Mus musculus Atad2 (ATPase family AAA domain-containing protein 2)

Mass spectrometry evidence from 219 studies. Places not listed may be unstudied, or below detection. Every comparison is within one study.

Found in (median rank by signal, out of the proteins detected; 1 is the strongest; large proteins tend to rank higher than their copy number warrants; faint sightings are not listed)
- cortical GFP-negative cells: rank 390 of 4700 (1 study)
- B16-F10 cells: rank 600 of 7400 (1 study)
- MH22a cells: rank 930 of 6300 (1 study)
- activated CD4+ T cells: rank 810 of 4600 (2 studies, 630 to 990)
- spermatocytes: rank 1000 of 7000 (1 study)
- MutuDC cells: rank 1000 of 6400 (1 study)
- MIN6 cells: rank 1000 of 5600 (2 studies, 420 to 1600)
- lymph node T cells: rank 1200 of 7000 (1 study)
- E0771 cells: rank 1200 of 6000 (1 study)
- blood progenitor cells: rank 1400 of 8300 (1 study)
- Neuro-2a cells: rank 1300 of 6900 (3 studies, 960 to 2100)
- mIMCD-3 cells: rank 1100 of 5100 (2 studies, 750 to 1500)
- induced regulatory T cells: rank 1100 of 3800 (1 study)
- spermatogonia: rank 1300 of 5900 (2 studies, 1000 to 1700)
- bone marrow inflammatory monocytes: rank 1500 of 6700 (1 study)
- GT1-7 cells: rank 1200 of 4200 (1 study)
- CD4+ T cells: rank 1600 of 7100 (7 studies, 870 to 3000)
- AML cells: rank 1500 of 5600 (1 study)
- somites: rank 1700 of 7500 (1 study)
- posterior presomitic mesoderm: rank 1800 of 7400 (1 study)
- Th2 cells: rank 1700 of 7200 (2 studies, 1300 to 2200)
- anterior presomitic mesoderm: rank 1800 of 7500 (1 study)
- cancer-associated fibroblasts: rank 1600 of 5500 (1 study)
- T-cell blasts: rank 1400 of 4100 (1 study)
- CLU177 cells: rank 1500 of 4100 (1 study)
- neocortex: rank 1700 of 5100 (1 study)
- MEF cells: rank 1700 of 5100 (1 study)
- gastruloids: rank 1700 of 5000 (1 study)
- kidney medullary cells: rank 1600 of 4200 (1 study)
- ML-1 cells: rank 2100 of 7000 (1 study)
- naive CD4+ T cells: rank 1700 of 4200 (2 studies, 1500 to 1900)
- Ba/F3 cells: rank 1900 of 5300 (2 studies)
- NSC-34 cells: rank 2200 of 6300 (1 study)
- T cells: rank 2200 of 6100 (3 studies, 740 to 2800)
- B16 cells: rank 2100 of 5600 (1 study)
- head: rank 2100 of 5800 (1 study)
- fibroblasts: rank 2300 of 6400 (2 studies, 610 to 3900)
- preCFU-E bone marrow progenitors: rank 1900 of 4400 (1 study)
- Th17 cells: rank 2200 of 6000 (1 study)
- cytotoxic T cells: rank 2300 of 6600 (5 studies, 2000 to 2800)
- activated B cells: rank 2600 of 7800 (2 studies, 2000 to 3100)
- J774A.1 cells: rank 2300 of 5900 (1 study)
- γδT17 cells: rank 2300 of 6100 (1 study)
- B cells: rank 2500 of 6800 (2 studies, 1700 to 3200)
- bone marrow-derived macrophages: rank 2400 of 6400 (4 studies, 1200 to 4300)
- bone marrow pro/pre-B cells: rank 2000 of 4200 (1 study)
- LLC cells: rank 2300 of 5500 (1 study)
- embryo: rank 2400 of 5700 (1 study)
- lineage-negative bone marrow cells: rank 2000 of 4000 (1 study)
- spleen B cells: rank 2500 of 5900 (2 studies, 2400 to 2600)
- colon epithelial cells: rank 2600 of 6200 (2 studies, 2200 to 2900)
- colon epithelium (Mus musculus with Citrobacter rodentium): rank 2600 of 6300 (1 study)
- pluripotent stem cells: rank 2800 of 7000 (1 study)
- embryonic stem cells: rank 2400 of 5000 (20 studies, middle half 1800 to 2900)
- lung tumor: rank 2400 of 5000 (2 studies, 1200 to 3500)
- round spermatids: rank 2700 of 6100 (2 studies, 2000 to 3300)
- AML12 cells: rank 2600 of 5600 (2 studies, 1700 to 3400)
- Hoxb8 progenitor cells: rank 2400 of 4800 (1 study)
- heart: rank 2600 of 5500 (2 studies, 2400 to 2900)
- N9 microglia: rank 2800 of 6300 (1 study)
- muscle stem cells: rank 3000 of 6900 (1 study)
- CGR8 cells: rank 2800 of 6000 (1 study)
- Hepa 1-6 cells: rank 3200 of 7800 (1 study)
- primary myoblasts: rank 2900 of 6000 (1 study)
- hematopoietic progenitor cells: rank 3000 of 6600 (1 study)
- preMegE bone marrow progenitors: rank 2400 of 4200 (1 study)
- CD8+ T cells: rank 3100 of 6700 (12 studies, middle half 1500 to 3300)
- spleen T cells: rank 2200 of 3300 (1 study)
- embryonic fibroblasts: rank 3100 of 6400 (14 studies, middle half 1600 to 3300)
- preosteoclasts: rank 2900 of 5600 (1 study)
- immortalized macrophages: rank 2700 of 4900 (1 study)
- bone marrow monocytes: rank 2500 of 4100 (1 study)
- cardiac outflow tract: rank 3100 of 6200 (1 study)
- naive CD8+ T cells: rank 2700 of 4700 (2 studies, 2100 to 3400)
- embryo head: rank 3400 of 7400 (1 study)
- Pfa1 cells: rank 2600 of 4100 (1 study)
- bone marrow: rank 3500 of 7600 (2 studies, 3400 to 3600)
- liver-recruited macrophages: rank 2800 of 4600 (1 study)
- thymus: rank 3600 of 7900 (2 studies, 3300 to 3900)
- hepatoma cells: rank 3800 of 8600 (1 study)
- NIH-3T3 cells: rank 3400 of 6800 (3 studies, 2900 to 4400)
- macrophages: rank 3000 of 5500 (2 studies, 2400 to 3700)
- RAW264.7 cells: rank 3000 of 5300 (3 studies, 2400 to 3900)
- activated splenocytes: rank 3000 of 5000 (1 study)
- BMA3.1A7 cells: rank 3100 of 5500 (1 study)
- fetal liver HSPCs: rank 2600 of 3800 (1 study)
- marginal zone B cells: rank 3000 of 4900 (1 study)
- splenic marginal zone B cells: rank 3000 of 4900 (1 study)
- small cell lung cancer cells: rank 3300 of 5700 (1 study)
- bEnd.3 cells: rank 3200 of 5600 (1 study)
- gonadal adipose tissue: rank 3500 of 6400 (1 study)
- lung adenocarcinoma cells: rank 3300 of 5500 (1 study)
- lung fibroblasts: rank 3700 of 7100 (1 study)
- blood myeloid cells: rank 3500 of 6000 (1 study)
- immortalized bone marrow-derived macrophages: rank 3300 of 5400 (2 studies, 2700 to 4000)
- femur: rank 3700 of 6200 (1 study)
- spleen: rank 4200 of 8200 (6 studies, 3400 to 4500)
- colon: rank 4600 of 9400 (2 studies, 2800 to 6400)
- mast cells: rank 3800 of 6600 (1 study)
- ovary: rank 4300 of 7900 (1 study)
- C2C12 cells: rank 3800 of 6100 (2 studies, 2900 to 4700)
- forearm bone: rank 3900 of 6400 (1 study)
- BV-2 cells: rank 3800 of 6200 (3 studies, 3700 to 4900)
- pancreatic cancer organoids: rank 3500 of 5100 (1 study)
- testis: rank 4400 of 7800 (4 studies, 3700 to 6800)
- spinal cord macrophages: rank 4600 of 8400 (1 study)
- retina: rank 4200 of 6900 (2 studies, 3400 to 5000)
- pelvis: rank 3900 of 6100 (1 study)
- mini-oocytes: rank 4000 of 6000 (1 study)
- microglia: rank 4400 of 7400 (1 study)
- IMG microglial cells: rank 4600 of 7700 (2 studies, 4500 to 4700)
- liver: rank 4200 of 6500 (5 studies, 3000 to 5900)
- small intestine: rank 4300 of 6900 (1 study)
- LM3 cells: rank 4000 of 5800 (1 study)
- intestinal epithelial cells: rank 4500 of 7300 (1 study)
- pancreatic cancer cells: rank 4500 of 7100 (1 study)
- kidney: rank 4700 of 7400 (2 studies, 4400 to 5000)
- lung: rank 5100 of 8300 (2 studies, 4500 to 5700)

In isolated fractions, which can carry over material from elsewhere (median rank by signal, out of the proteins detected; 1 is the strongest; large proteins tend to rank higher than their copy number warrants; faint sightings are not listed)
- leptotene/zygotene spermatocytes, chromatin: rank 180 of 1700 (1 study)
- pluripotent stem cells, chromatin: rank 600 of 5600 (1 study)
- induced regulatory T cells, cell surface: rank 400 of 2400 (1 study)
- embryonic stem cells, chromatin: rank 570 of 3400 (6 studies, 410 to 700)
- embryonic stem cells, mitotic chromosomes: rank 580 of 3100 (1 study)
- early differentiated embryonic stem cells, chromatin: rank 730 of 4200 (1 study)
- pachytene/diplotene/diakinesis spermatocytes, chromatin: rank 600 of 2000 (1 study)
- epiblast stem cells, chromatin: rank 870 of 4000 (1 study)
- embryonic stem cells, nucleus: rank 990 of 4900 (2 studies, 520 to 1500)
- mesothelial cells, membranes: rank 1200 of 6000 (1 study)

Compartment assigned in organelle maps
- nuclear chromatin: E14TG2a cells
- chromatin: E14TG2a cells

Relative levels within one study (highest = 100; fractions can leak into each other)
- heart 100, subcutaneous white adipose tissue 81, kidney 80, skeletal muscle 72, down to small intestine 16
- fractions of neural stem cells: nucleus 100, whole 18, cytosol 12
- fractions of 4T1 cells: small extracellular vesicles 100, blebbisomes 17, large extracellular vesicles 10, 2800 g pellet 8

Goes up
- LPS + IL-4 stimulation vs naive — primary B cells from mouse lymph nodes, activated in culture — 2.9× (n=3)
- LPS and IL-4 (24 h) vs naive — CD19+ B cells sorted from lymph nodes of adult C57BL/6 mice — 1.8× (n=3)
- anti-CD40 + IL-4 (40 h) vs naive — B cells purified from lymph nodes of adult C57BL/6 mice — 2.1× (n=3)
- anti-IgM (40 h) vs naive — B cells purified from lymph nodes of adult C57BL/6 mice — 2.5× (n=3)
- anti-IgM + anti-CD40 (40 h) vs naive — B cells purified from lymph nodes of adult C57BL/6 mice — 2.3× (n=3)
- anti-IgM + anti-CD40 + IL-4 (40 h) vs naive — B cells purified from lymph nodes of adult C57BL/6 mice — 1.9× (n=3)
- anti-IgM + IL-4 (40 h) vs naive — B cells purified from lymph nodes of adult C57BL/6 mice — 1.8× (n=3)
- Compound 27 Elovl1 inhibitor (5 days) vs vehicle — cytoplasmic fraction of bone marrow cells from INR leukemic mice co-cultured with bone marrow endothelial cells — 1.5× (n=3)
- LPS plus dexamethasone vs LPS alone (24 h) — bone marrow-derived macrophages differentiated in vitro with M-CSF from C57BL/6J mice — 1.6× (n=4)
- late G1 (high phospho-Rb) vs G0/early G1 (low phospho-Rb) — activated OT-1 CD8 T cells expanded in culture from mouse lymph nodes, fixed and sorted by cell cycle phase — 2.1× (n=3)
- S phase vs late G1 phase — activated OT-1 CD8 T cells expanded in culture from mouse lymph nodes, fixed and sorted by cell cycle phase — 1.7× (n=3)
- wild-type C. rodentium-attached cells (6 dpi) vs uninfected — EpCAM+ colonic epithelial cells sorted from distal colon of C57BL/6 mice — 1.4× (n=3)
- CRM12 C. rodentium-attached cells (6 dpi) vs uninfected — EpCAM+ colonic epithelial cells sorted from distal colon of C57BL/6 mice — 1.5× (n=3)
- Usp30 knockout vs wild type, IL-2 maintained — in vitro activated cytotoxic T lymphocytes from mouse, maintained in IL-2 — 1.6× (n=4)
- Usp30 knockout vs wild type, both restimulated with anti-CD3 for 4.5 h — in vitro activated cytotoxic T lymphocytes from mouse, maintained in IL-2 — 1.8× (n=4)
- Usp30 knockout vs wild type, both restimulated with anti-CD3 for 4.5 h plus cycloheximide — in vitro activated cytotoxic T lymphocytes from mouse, maintained in IL-2 — 2× (n=4)
- CYLD-deficient vs wild-type, day 4 of reprogramming — mouse embryonic fibroblasts and early iPSC colonies during reprogramming with Yamanaka factors — 1.7× (n=3)
- 2i + LIF medium vs serum + LIF medium — chromatin purified by SPACE from 46C mouse embryonic stem cells — 1.8× (n=2)
- 2i + LIF medium vs serum + LIF medium — 46C mouse embryonic stem cells — 1.6× (n=2)
- mTOR inhibitor (48 h) vs untreated — mouse E14 embryonic stem cells — 1.8× (n=3)
- Kras G12D induction (doxycycline 24 h) vs uninduced — RNA-crosslinked protein interface fraction (OOPS) of mouse iKras pancreatic ductal adenocarcinoma cells — 1.8× (n=6)
- wild-type Citrobacter rodentium infection vs uninfected — intestinal epithelial cells isolated from the colon of mice — 1.5× (n=2)
- osmotic stress (sucrose 450 mosm/L, 24 h) vs control medium, both Bpgm knockdown — mouse embryonic fibroblast (MEF) cells — 1.5× (n=5)
- 24 h activation with anti-CD3/CD28 vs resting, young mice — naive CD4+ T cells purified from spleens of mice — 6.2× (n=3)
- cycloheximide vs control — mouse NIH/3T3 fibroblasts — 1.6× (n=4)
- S phase vs G1 phase — mouse NIH3T3 fibroblasts, fixed and sorted by cell cycle phase — 3.4× (n=4)

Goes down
- rapamycin vs no rapamycin, both with anti-IgM + anti-CD40 + IL-4 — primary B cells from mouse lymph nodes, activated in culture — 2.7× (n=3)
- MYCi361 vs untreated, both activated — primary B cells from mouse lymph nodes — 2.1× (n=3)
- TLR9 ligand added vs none, in wild-type B cells stimulated with anti-IgM and anti-CD40 — splenic CD23+ B cells from mice, purified and stimulated in vitro — 1.3× (n=4)
- TLR9 ligand added vs none, in Rock1 knockout B cells stimulated with anti-IgM and anti-CD40 — splenic CD23+ B cells from mice, purified and stimulated in vitro — 1.5× (n=4)
- quizartinib (24 h) vs untreated — mouse Ba/F3 cells expressing FLT3-ITD with the insertion in the juxtamembrane domain — 2.3× (n=4)
- quizartinib (24 h) vs untreated — mouse Ba/F3 cells expressing FLT3-ITD with the insertion in the tyrosine kinase domain — 1.7× (n=4)
- LPS (10 ng/ml, 24 h) vs untreated — bone marrow-derived macrophages differentiated in vitro with M-CSF from C57BL/6J mice — 2.1× (n=4)
- C. rodentium-attached vs non-attached cells, wild-type infection at 6 dpi — EpCAM+ colonic epithelial cells sorted from distal colon of C57BL/6 mice — 1.8× (n=3)
- C. rodentium-attached vs non-attached cells, CRM12 infection at 6 dpi — EpCAM+ colonic epithelial cells sorted from distal colon of C57BL/6 mice — 1.5× (n=3)
- 200 nM halofuginone (5 h) vs untreated, in eIF2α S/S cells — mouse embryonic fibroblasts with wild-type eIF2α (S/S) — 1.4× (n=2)
- 48 h of epiblast-like cell induction vs untreated — mouse embryonic stem cells (E14TG2a) differentiated towards epiblast-like cells — 2× (n=4)
- epiblast-like stem cells (72 h) vs 2iL ground state — mouse E14Tg2a embryonic stem cells — 1.8× (n=3)
- 2iL to serum/LIF for 1 day vs 2iL — mouse E14Tg2a embryonic stem cells — 1.5× (n=3)
- 2iL to serum/LIF for 3 days vs 2iL — mouse E14Tg2a embryonic stem cells — 2.1× (n=3)
- 2iL to serum/LIF for 7 days vs 2iL — mouse E14Tg2a embryonic stem cells — 1.5× (n=3)
- Ctu1 knockout vs control, both with 50 nM rapamycin — mouse EPP2 pancreatic cancer cells with doxycycline-induced Cas9 — 1.5× (n=5)
- day 4 neutrophils vs day 0 progenitors, control cells — neutrophils differentiated from mouse Hoxb8 cells for 4 days vs mouse Hoxb8 cell-derived progenitors, before differentiation — 3.4× (n=3)
- LPS (6 h) vs untreated — immortalized mouse macrophages (wild type) — 2× (n=3)
- LPS (24 h) vs untreated — immortalized mouse macrophages (wild type) — 1.9× (n=3)
- LPS (6 h) vs untreated, in MARCKS knockout cells — immortalized mouse macrophages with CRISPR MARCKS knockout — 2.6× (n=3)
- LPS (24 h) vs untreated, in MARCKS knockout cells — immortalized mouse macrophages with CRISPR MARCKS knockout — 1.9× (n=3)
- differentiated enterocyte-like state (Wnt inhibition with IWP-2) vs crypt-like state (Wnt stimulation with CHIR99021) — mini-gut organoids grown from mouse Lgr5+ intestinal stem cells in Matrigel — 2.7× (n=3)
- differentiated (Wnt inhibition, IWP-2) vs crypt-like (Wnt stimulation, CHIR99021) — mini-gut organoids grown in Matrigel from mouse Lgr5+ intestinal stem cells — 2.6× (n=3)
- Mycobacterium tuberculosis infection (MOI 5, 24 h) vs uninfected — J774.2 mouse macrophage cells — 2× (n=3)
- Neisseria OMVs (50 µg/mL, 24 h) vs PBS — mouse macrophages in culture — 3.6× (n=3)
- LPS (100 ng/ml, 24 h) vs untrained — macrophages differentiated in culture from mouse Hoxb8 progenitors with M-CSF — 1.7× (n=4)
- poly(I:C) (10 µg/ml, 24 h) vs untrained — macrophages differentiated in culture from mouse Hoxb8 progenitors with M-CSF — 2.3× (n=4)
- IL-4 vs untreated — cultured primary mouse mast cells — 1.8× (n=4)
- IgE and IL-4 vs untreated — cultured primary mouse mast cells — 2.3× (n=4)
- IL-4 and IL-33 vs untreated — cultured primary mouse mast cells — 1.8× (n=4)
- IgE, IL-4 and IL-33 vs untreated — cultured primary mouse mast cells — 2.6× (n=4)
- low arginine vs normal arginine medium, both with DMSO — mouse MBEC4 brain microvascular endothelial cells — 1.7× (n=3)
- low arginine vs normal arginine medium, both with GCN2iB — mouse MBEC4 brain microvascular endothelial cells — 1.7× (n=3)
- E15.5 vs E14 — neocortex lysate of CD-1 mice — 1.5× (n=3)
- dietary restriction vs ad libitum feeding — small intestinal crypts of young mice — 3.3× (n=4)
- early pachytene vs zygotene spermatocytes — sorted male germ cells from mouse testis — 1.8× (n=3)
- retinoic acid (36 h) vs untreated — in vitro cultured undifferentiated spermatogonia from mouse testis — 1.4× (n=3)
- 4 weeks vs 1 week of age — spleen of C57BL/6J mice — 1.9× (n=10)
- 8 weeks vs 4 weeks of age — spleen of C57BL/6J mice — 1.7× (n=10)
- Mov10l1 conditional knockout vs littermate control — testes of adult mice — 2.6× (n=5)
- IL-1β and IL-23 (psoriatic) vs IL-7 alone (homeostatic) — in vitro-expanded IL-17-producing γδ T cells from mouse lymph nodes — 1.5× (n=12)

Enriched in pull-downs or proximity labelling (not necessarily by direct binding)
- EdU pulse vs DMSO control, harvested immediately — streptavidin pull-downs of EdU-labelled DNA-bound proteins from murine polyomavirus-infected C57 mouse embryonic fibroblasts — 160× (n=5)
- EdU pulse-chase (2 h) vs DMSO control with 2 h chase — streptavidin pull-downs of EdU-labelled DNA-bound proteins from murine polyomavirus-infected C57 mouse embryonic fibroblasts — 210× (n=5)
- H3K9me3-targeted ProtA-Turbo vs IgG-targeted control, in Suv39h wild-type cells — streptavidin pull-downs after antibody-targeted ProtA-Turbo biotinylation in mouse embryonic stem cells — 3.7× (n=2)
- H3K9me3-targeted ProtA-Turbo vs IgG-targeted control, in Suv39h1/2 double knockout cells — streptavidin pull-downs after antibody-targeted ProtA-Turbo biotinylation in mouse embryonic stem cells — 2× (n=3)
- ADNP-Avi-3xFLAG pull-down vs untagged control — streptavidin pull-downs from mouse embryonic stem cells — quantified only in ADNP bait (n=3)
- PROX1 pull-down vs IgG control, with benzonase — benzonase-treated chromatin immunoprecipitates from formaldehyde-crosslinked liver of C57BL/6N mice — quantified only in PROX1 (n=4)
- POLE3-TurboID pull-down vs control — streptavidin pull-downs of biotinylated proteins from S-phase synchronized mouse NIH3T3 cells — quantified only in POLE3 (n=2)

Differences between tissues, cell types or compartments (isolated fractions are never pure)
- CD11b-high vs CD11b-low precursors, both from control mice — Mus musculus bone marrow monocytes — 2.2× lower (n=4)
- nucleus vs whole cell input — mouse neural stem cells — 5.4× higher (n=4)
- nucleus vs cytosol — mouse neural stem cells — 7.3× higher (n=4)
- preCFU-E vs preMegE, both wild type — Mus musculus — 1.6× higher (n=3)
- TIS vs parental cell lysate — Mus musculus T-cell blasts — 5.3× lower (n=3)
- CD8+ vs CD4+ T-cell blast lysate — Mus musculus T-cell blasts — 1.8× lower (n=3)

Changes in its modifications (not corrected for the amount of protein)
- S406 phosphorylation (Q8CDM1): 450 mOsm/l medium vs 350 mOsm/l control, both at 37 °C — quiescent primary lung fibroblasts from mice, grown to confluence in culture — 1.5× higher (n=2)
- S406 phosphorylation (Q8CDM1): 32 °C vs 37 °C, both in 350 mOsm/l medium — quiescent primary lung fibroblasts from mice, grown to confluence in culture — 1.4× higher (n=2)
- S780 phosphorylation (Q8CDM1): JAK2 V617F vs wild-type JAK2, both untreated — mouse Ba/F3 pro-B cells expressing JAK2 — 2.5× lower (n=4)
- S780 phosphorylation (Q8CDM1): 32 °C vs 37 °C, both in 350 mOsm/l medium — quiescent primary lung fibroblasts from mice, grown to confluence in culture — 1.4× lower (n=2)
- S780 phosphorylation (Q8CDM1): Fgfr2 lacking exon 18 overexpression vs GFP — mouse NMuMG mammary epithelial cells stably expressing the indicated construct — 2.2× lower (n=4)
- S883 phosphorylation (Q8CDM1): HBSS starvation (1 h) vs fed DMEM, in ULK1-re-expressing cells — ULK1/ULK2 double knockout mouse embryonic fibroblasts — 2.4× lower (n=5)
- S883 phosphorylation (Q8CDM1): 72 h of epiblast-like cell induction vs untreated — mouse embryonic stem cells (E14TG2a) differentiated towards epiblast-like cells — quantified only in 0 min (n=4)
- S883 phosphorylation (Q8CDM1): day 3 vs day 1 after plating, Erk1 R84S — mouse NIH3T3 cell clones stably expressing human Erk1 — 2.5× lower (n=3)
- S892 phosphorylation (Q8CDM1): quizartinib (24 h) vs untreated — mouse Ba/F3 cells expressing FLT3-ITD with the insertion in the juxtamembrane domain — 2.1× lower (n=4)
- S892 phosphorylation (Q8CDM1): HBSS starvation (1 h) vs fed DMEM, in ULK1-re-expressing cells — ULK1/ULK2 double knockout mouse embryonic fibroblasts — 1.8× lower (n=5)
- S924 phosphorylation (Q8CDM1): EPO vs untreated, wild-type JAK2 — mouse Ba/F3 pro-B cells expressing JAK2 — quantified only in WT untreated (n=4)
- S924 phosphorylation (Q8CDM1): Ybx1 shRNA knockdown vs non-targeting shRNA — mouse Ba/F3 pro-B cells expressing JAK2 V617F — 1.7× higher (n=4)
- S924 phosphorylation (Q8CDM1): HBSS starvation (1 h) vs fed DMEM, in ULK1-re-expressing cells — ULK1/ULK2 double knockout mouse embryonic fibroblasts — 2.8× lower (n=5)
- T1125 phosphorylation (UID130254): 0.1 Gy X-rays vs unirradiated, 0.5 h after irradiation — mouse IB10 embryonic stem cells — 1.8× lower (n=6)
- T807 phosphorylation (Q8CDM1): HBSS starvation (1 h) vs fed DMEM, in ULK1-re-expressing cells — ULK1/ULK2 double knockout mouse embryonic fibroblasts — 2.6× lower (n=5)